**H2A-2 (Protein H2A.5), Triticum aestivum**

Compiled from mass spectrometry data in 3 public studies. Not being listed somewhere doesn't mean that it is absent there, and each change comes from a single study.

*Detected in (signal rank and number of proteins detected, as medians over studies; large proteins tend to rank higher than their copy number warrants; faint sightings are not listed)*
root; no. 1400 of 6100 (1 study)

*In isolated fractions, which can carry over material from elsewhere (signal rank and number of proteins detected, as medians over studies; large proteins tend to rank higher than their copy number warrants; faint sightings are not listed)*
grain flour, salt-soluble albumin and globulin extract; no. 46 of 180 (1 study)
grain flour, albumin/globulin extract; no. 100 of 430 (1 study)